## BP3829 – Amino acid ABC transporter permease protein, Bordetella pertussis

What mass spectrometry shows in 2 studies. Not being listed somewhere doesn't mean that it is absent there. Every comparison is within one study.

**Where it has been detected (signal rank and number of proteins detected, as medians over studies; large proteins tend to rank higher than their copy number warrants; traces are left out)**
* cultured cells; rank 960 of 2300 (1 study)

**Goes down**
* hfq deletion vs wild type, both in iron-depleted medium — Bordetella pertussis Tohama I cultured in Steiner-Scholte medium — quantified only in WT iron-depleted (n=4)
* RisR (BP3222) deletion vs wild type, both under virulent non-modulating conditions — Bordetella pertussis Tohama I cells grown in Stainer-Scholte medium — 2.1× (n=5)